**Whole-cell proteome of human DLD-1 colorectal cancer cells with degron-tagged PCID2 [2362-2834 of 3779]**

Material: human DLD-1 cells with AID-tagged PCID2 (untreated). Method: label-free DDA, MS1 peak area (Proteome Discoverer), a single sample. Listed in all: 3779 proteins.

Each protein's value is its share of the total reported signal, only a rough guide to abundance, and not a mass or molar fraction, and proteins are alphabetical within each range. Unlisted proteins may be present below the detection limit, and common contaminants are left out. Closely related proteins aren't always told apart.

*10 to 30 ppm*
* AAGAB [Q6PD74]
* AAMP [Q13685]
* AARS2 [Q5JTZ9]
* AARSD1 [Q9BTE6]
* ABHD6 [Q9BV23]
* ACBD3 [Q9H3P7]
* ACSL4 [O60488]
* ACY1 [Q03154]
* ADGRG1 [Q9Y653]
* ADPGK [Q9BRR6]
* ADPRS [Q9NX46]
* AFDN [P55196]
* AGO2 [Q9UKV8]
* AJUBA [Q96IF1]
* AKT1S1 [Q96B36]
* ALDH4A1 [P30038]
* ALPP [P05187]
* ANAPC4 [Q9UJX5]
* ANKRD22 [Q5VYY1]
* ANKRD28 [O15084]
* AP3D1 [O14617]
* APOO [Q9BUR5]
* ARAP1 [Q96P48]
* ARHGAP32 [A7KAX9]
* ARHGEF7 [Q14155]
* ASH2L [Q9UBL3]
* ASPSCR1 [Q9BZE9]
* ATP5F1E [P56381]
* ATP6V1C1 [P21283]
* ATXN2 [Q99700]
* B4GALT1 [P15291]
* BABAM1 [Q9NWV8]
* BPNT2 [Q9NX62]
* BRCC3 [P46736]
* C8orf82 [Q6P1X6]
* CA2 [P00918]
* CARHSP1 [Q9Y2V2]
* CASK [O14936]
* CCDC22 [O60826]
* CCDC50 [Q8IVM0]
* CCDC51 [Q96ER9]
* CCDC86 [Q9H6F5]
* CCNH [P51946]
* CD47 [Q08722]
* CDC123 [O75794]
* CDC16 [Q13042]
* CDKN2AIPNL [Q96HQ2]
* CFAP298 [P57076]
* CHCHD2 [Q9Y6H1]
* CHD3 [Q12873]
* CHID1 [Q9BWS9]
* CHLSN [Q9BRJ6]
* CHMP6 [Q96FZ7]
* CHRAC1 [Q9NRG0]
* CKS2 [P33552]
* CLPTM1L [Q96KA5]
* CLU [P10909]
* CNOT2 [Q9NZN8]
* CNOT3 [O75175]
* COG1 [Q8WTW3]
* COG2 [Q14746]
* COG5 [Q9UP83]
* COG7 [P83436]
* COIL [P38432]
* COQ9 [O75208]
* CRKL [P46109]
* CRNKL1 [Q9BZJ0]
* CRYBG1 [Q9Y4K1]
* CTSC [P53634]
* CUL5 [Q93034]
* CWC22 [Q9HCG8]
* CWC27 [Q6UX04]
* CWF19L1 [Q69YN2]
* DBR1 [Q9UK59]
* DBT [P11182]
* DCP1A [Q9NPI6]
* DCTN3 [O75935]
* DCTN4 [Q9UJW0]
* DCTN6 [O00399]
* DCUN1D1 [Q96GG9]
* DDX19A [Q9NUU7]
* DDX19B [Q9UMR2]
* DDX3Y [O15523]
* DDX41 [Q9UJV9]
* DENND4C [Q5VZ89]
* DIP2B [Q9P265]
* DNAJC17 [Q9NVM6]
* DRG2 [P55039]
* DUS1L [Q6P1R4]
* DYNLT3 [P51808]
* ECI2 [O75521]
* EFHD2 [Q96C19]
* EHHADH [Q08426]
* ENAH [Q8N8S7]
* EPB41 [P11171]
* EPS8L3 [Q8TE67]
* ERAL1 [O75616]
* ERI1 [Q8IV48]
* EXOC4 [Q96A65]
* EXOC8 [Q8IYI6]
* FADD [Q13158]
* FAM91A1 [Q658Y4]
* FBXO22 [Q8NEZ5]
* FKBP15 [Q5T1M5]
* FKBP5 [Q13451]
* FOXA1 [P55317]
* FXR2 [P51116]
* GADD45GIP1 [Q8TAE8]
* GAN [Q9H2C0]
* GAPVD1 [Q14C86]
* GATB [O75879]
* GCLM [P48507]
* GDF15 [Q99988]
* GFM2 [Q969S9]
* GLB1 [P16278]
* GMDS [O60547]
* GNA11 [P29992]
* GOLGA5 [Q8TBA6]
* GOLPH3 [Q9H4A6]
* GOPC [Q9HD26]
* GOSR1 [O95249]
* GPC1 [P35052]
* GPT2 [Q8TD30]
* GSDMD [P57764]
* GSTZ1 [O43708]
* GTF2A2 [P52657]
* GTF2B [Q00403]
* H1-10 [Q92522]
* HAX1 [O00165]
* HDHD3 [Q9BSH5]
* HERC4 [Q5GLZ8]
* HEXA [P06865]
* HEXIM1 [O94992]
* HIGD1A [Q9Y241]
* HIP1 [O00291]
* HIP1R [O75146]
* HLA-A [P04439]
* HLA-C [P10321]
* HLCS [P50747]
* HPF1 [Q9NWY4]
* HRAS [P01112]
* HSD17B11 [Q8NBQ5]
* HSD17B8 [Q92506]
* IFT25 [Q9Y547]
* IFT27 [Q9BW83]
* IGBP1 [P78318]
* IMP4 [Q96G21]
* IRF2BP1 [Q8IU81]
* ISY1 [Q9ULR0]
* IWS1 [Q96ST2]
* KDM3B [Q7LBC6]
* KGD4 [P82909]
* KIFBP [Q96EK5]
* KLC4 [Q9NSK0]
* KLK6 [Q92876]
* KRAS [P01116]
* KRI1 [Q8N9T8]
* LGALS1 [P09382]
* LGMN [Q99538]
* LMCD1 [Q9NZU5]
* LPCAT2 [Q7L5N7]
* LRCH4 [O75427]
* LRPAP1 [P30533]
* LRRC1 [Q9BTT6]
* LRSAM1 [Q6UWE0]
* MACROH2A2 [Q9P0M6]
* MAD1L1 [Q9Y6D9]
* MAGOHB [Q96A72]
* MAVS [Q7Z434]
* MBNL2 [Q5VZF2]
* MCCC1 [Q96RQ3]
* MDN1 [Q9NU22]
* MGME1 [Q9BQP7]
* MIA3 [Q5JRA6]
* MICALL2 [Q8IY33]
* MICOS13 [Q5XKP0]
* MINPP1 [Q9UNW1]
* MMAB [Q96EY8]
* MNAT1 [P51948]
* MON2 [Q7Z3U7]
* MRPL15 [Q9P015]
* MRPL16 [Q9NX20]
* MRPL20 [Q9BYC9]
* MRPL28 [Q13084]
* MRPL38 [Q96DV4]
* MRPL4 [Q9BYD3]
* MRPL49 [Q13405]
* MRPL50 [Q8N5N7]
* MRPS17 [Q9Y2R5]
* MRPS18A [Q9NVS2]
* MRPS2 [Q9Y399]
* MRPS23 [Q9Y3D9]
* MRPS30 [Q9NP92]
* MRPS31 [Q92665]
* MRPS34 [P82930]
* MRRF [Q96E11]
* MTA2 [O94776]
* MTPAP [Q9NVV4]
* NAA25 [Q14CX7]
* NCAPG2 [Q86XI2]
* NDRG1 [Q92597]
* NDUFA2 [O43678]
* NDUFA7 [O95182]
* NDUFAF7 [Q7L592]
* NDUFS7 [O75251]
* NELFB [Q8WX92]
* NELFE [P18615]
* NFKB2 [Q00653]
* NFS1 [Q9Y697]
* NGDN [Q8NEJ9]
* NMRAL1 [Q9HBL8]
* NOB1 [Q9ULX3]
* NOC3L [Q8WTT2]
* NOP53 [Q9NZM5]
* NR2F2 [P24468]
* NRDC [O43847]
* NT5C2 [P49902]
* NT5DC2 [Q9H857]
* NTPCR [Q9BSD7]
* NUDT9 [Q9BW91]
* NUP153 [P49790]
* OGFOD1 [Q8N543]
* OGFR [Q9NZT2]
* OTUD6B [Q8N6M0]
* OXSR1 [O95747]
* PALS1 [Q8N3R9]
* PANK4 [Q9NVE7]
* PATJ [Q8NI35]
* PAXX [Q9BUH6]
* PC [P11498]
* PCCA [P05165]
* PCM1 [Q15154]
* PDRG1 [Q9NUG6]
* PEF1 [Q9UBV8]
* PELO [Q9BRX2]
* PEX3 [P56589]
* PI4K2A [Q9BTU6]
* PIP4K2C [Q8TBX8]
* POF1B [Q8WVV4]
* POFUT1 [Q9H488]
* POGZ [Q7Z3K3]
* POLA2 [Q14181]
* POLR1B [Q9H9Y6]
* POLR1G [O15446]
* POLR2D [O15514]
* POLR2G [P62487]
* POLR2K [P53803]
* POLRMT [O00411]
* PPAN [Q9NQ55]
* PPIC [P45877]
* PPIG [Q13427]
* PPIL2 [Q13356]
* PPIL3 [Q9H2H8]
* PPP1R10 [Q96QC0]
* PPP1R13L [Q8WUF5]
* PPP1R21 [Q6ZMI0]
* PPP4R3A [Q6IN85]
* PPP6R1 [Q9UPN7]
* PRKAA1 [Q13131]
* PRKCI [P41743]
* PRRC2C [Q9Y520]
* PSMB8 [P28062]
* PSME4 [Q14997]
* PURA [Q00577]
* Q6ZSR9, Uncharacterized protein FLJ45252
* RAB11A [P62491]
* RAB11B [Q15907]
* RAB11FIP1 [Q6WKZ4]
* RAB3B [P20337]
* RAB8B [Q92930]
* RABL3 [Q5HYI8]
* RAP1A [P62834]
* RAP1B [P61224]
* RBM27 [Q9P2N5]
* RDH11 [Q8TC12]
* RDH13 [Q8NBN7]
* RELA [Q04206]
* RHOB [P62745]
* RHOC [P08134]
* RIF1 [Q5UIP0]
* RING1 [Q06587]
* RNASEH2A [O75792]
* RNASEH2B [Q5TBB1]
* RNF114 [Q9Y508]
* RNF20 [Q5VTR2]
* RPP30 [P78346]
* RRAS2 [P62070]
* RRP8 [O43159]
* RSF1 [Q96T23]
* RTF1 [Q92541]
* RTF2 [Q9BY42]
* RUNX2 [Q13950]
* SAP30BP [Q9UHR5]
* SATB2 [Q9UPW6]
* SCAF4 [O95104]
* SCOC [Q9UIL1]
* SDHAF2 [Q9NX18]
* SELENOF [O60613]
* SELENOI [Q9C0D9]
* SETD3 [Q86TU7]
* SH3BP4 [Q9P0V3]
* SH3GL1 [Q99961]
* SH3KBP1 [Q96B97]
* SHPK [Q9UHJ6]
* SIPA1L1 [O43166]
* SLC1A4 [P43007]
* SLC27A4 [Q6P1M0]
* SLC35A4 [L0R6Q1]
* SLC39A14 [Q15043]
* SLC39A7 [Q92504]
* SLC44A1 [Q8WWI5]
* SLC44A2 [Q8IWA5]
* SLC4A7 [Q9Y6M7]
* SLC7A1 [P30825]
* SLC7A6 [Q92536]
* SMARCB1 [Q12824]
* SMPD4 [Q9NXE4]
* SNAPIN [O95295]
* SNTB2 [Q13425]
* SNX12 [Q9UMY4]
* SNX27 [Q96L92]
* SPOUT1 [Q5T280]
* SPPL2A [Q8TCT8]
* SPRYD7 [Q5W111]
* STAG2 [Q8N3U4]
* STBD1 [O95210]
* STX10 [O60499]
* STX12 [Q86Y82]
* SULT1A4 [P0DMN0]
* SULT2B1 [O00204]
* SWAP70 [Q9UH65]
* SYAP1 [Q96A49]
* TAP1 [Q03518]
* TAP2 [Q03519]
* TBC1D15 [Q8TC07]
* TBL2 [Q9Y4P3]
* TEX10 [Q9NXF1]
* TEX264 [Q9Y6I9]
* THEM6 [Q8WUY1]
* THG1L [Q9NWX6]
* THNSL1 [Q8IYQ7]
* THOC5 [Q13769]
* TIMM8B [Q9Y5J9]
* TM9SF4 [Q92544]
* TMA16 [Q96EY4]
* TMEM165 [Q9HC07]
* TMEM214 [Q6NUQ4]
* TMEM245 [Q9H330]
* TMEM50A [O95807]
* TNFRSF10A [O00220]
* TNNC1 [P63316]
* TNRC6B [Q9UPQ9]
* TOE1 [Q96GM8]
* TOM1L2 [Q6ZVM7]
* TOR1A [O14656]
* TP53I3 [Q53FA7]
* TRAM1 [Q15629]
* TRUB1 [Q8WWH5]
* TSSC4 [Q9Y5U2]
* TUBB2A [Q13885]
* UBAP2 [Q5T6F2]
* UBE2E1 [P51965]
* UBE2V2 [Q15819]
* UBE2Z [Q9H832]
* UBE4A [Q14139]
* UBL4A [P11441]
* UBXN7 [O94888]
* UCK2 [Q9BZX2]
* UPF2 [Q9HAU5]
* UQCC2 [Q9BRT2]
* UQCRFS1 [P47985]
* URB2 [Q14146]
* USP22 [Q9UPT9]
* UTP14A [Q9BVJ6]
* UTP20 [O75691]
* VAMP7 [P51809]
* VAT1 [Q99536]
* VKORC1L1 [Q8N0U8]
* VMP1 [Q96GC9]
* VPS25 [Q9BRG1]
* VRK1 [Q99986]
* WASHC5 [Q12768]
* WDR11 [Q9BZH6]
* WDR74 [Q6RFH5]
* YIPF5 [Q969M3]
* YKT6 [O15498]
* YTHDF3 [Q7Z739]
* ZC3H11A [O75152]
* ZC3H4 [Q9UPT8]
* ZDHHC20 [Q5W0Z9]
* ZNF622 [Q969S3]
* ZNRD2 [O60232]

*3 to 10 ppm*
* ABRAXAS2 [Q15018]
* AGPAT5 [Q9NUQ2]
* ANAPC1 [Q9H1A4]
* ATAD2 [Q6PL18]
* ATG3 [Q9NT62]
* BCAR1 [P56945]
* BTAF1 [O14981]
* C17orf75 [Q9HAS0]
* CADM1 [Q9BY67]
* CHCHD6 [Q9BRQ6]
* COA3 [Q9Y2R0]
* COMMD6 [Q7Z4G1]
* COMMD9 [Q9P000]
* CORO7 [P57737]
* COX7A2L [O14548]
* CRELD2 [Q6UXH1]
* CTSZ [Q9UBR2]
* CXADR [P78310]
* DCTN5 [Q9BTE1]
* DDA1 [Q9BW61]
* DIMT1 [Q9UNQ2]
* EPS15 [P42566]
* ESF1 [Q9H501]
* FAM114A1 [Q8IWE2]
* FARP1 [Q9Y4F1]
* FHL3 [Q13643]
* FRG1 [Q14331]
* GET4 [Q7L5D6]
* GINS1 [Q14691]
* GIT1 [Q9Y2X7]
* GPAT4 [Q86UL3]
* H2BC26 [Q8N257]
* H3C15 [Q71DI3]
* HDGFL2 [Q7Z4V5]
* KIF11 [P52732]
* LNPK [Q9C0E8]
* MAGED2 [Q9UNF1]
* MAP1S [Q66K74]
* MBD3 [O95983]
* MCAT [Q8IVS2]
* METTL3 [Q86U44]
* MRPL23 [Q16540]
* MRPS26 [Q9BYN8]
* MRPS5 [P82675]
* NBN [O60934]
* NCAPD3 [P42695]
* NENF [Q9UMX5]
* NLE1 [Q9NVX2]
* NUDT2 [P50583]
* ORC3 [Q9UBD5]
* OVCA2 [Q8WZ82]
* PALD1 [Q9ULE6]
* PDE4D [Q08499]
* PDHX [O00330]
* PEX13 [Q92968]
* PM20D2 [Q8IYS1]
* POLD2 [P49005]
* PSMG3 [Q9BT73]
* QTRT1 [Q9BXR0]
* RARS2 [Q5T160]
* RPRD1A [Q96P16]
* SMG9 [Q9H0W8]
* SMNDC1 [O75940]
* SNAP29 [O95721]
* SORT1 [Q99523]
* SSU72 [Q9NP77]
* STAT6 [P42226]
* SUZ12 [Q15022]
* TERF2IP [Q9NYB0]
* TFIP11 [Q9UBB9]
* TIMM23 [O14925]
* TMEM200A [Q86VY9]
* TMTC3 [Q6ZXV5]
* TP53 [P04637]
* TRIP13 [Q15645]
* UBE2D3 [P61077]
* VPS13C [Q709C8]
* VRK2 [Q86Y07]
* YME1L1 [Q96TA2]
* YTHDC1 [Q96MU7]
* YY1 [P25490]